CYP11B2 Cytochrome P450 11B2, mitochondrial, Homo sapiens

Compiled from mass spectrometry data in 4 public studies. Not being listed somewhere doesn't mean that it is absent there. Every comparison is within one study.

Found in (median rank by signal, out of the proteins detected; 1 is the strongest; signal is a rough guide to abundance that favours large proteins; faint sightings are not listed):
• adrenal gland: rank 1600 of 6300 (3 studies, 92 to 1700)
• iPSC-derived cardiomyocytes: rank 3800 of 6000 (1 study)

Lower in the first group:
• adrenocortical tumour vs normal adrenal tissue, in adrenal gland tissue from children: 3.4× (n=32)